Macaca fascicularis EGM_13526 – peptidylprolyl isomerase

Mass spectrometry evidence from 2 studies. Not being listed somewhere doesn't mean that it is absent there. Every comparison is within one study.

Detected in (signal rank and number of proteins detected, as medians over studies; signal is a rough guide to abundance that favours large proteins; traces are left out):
* liver  rank 2400 of 4300 (1 study)
* spinal cord  rank 2800 of 5200 (1 study)
* cerebral cortex  rank 3000 of 5300 (1 study)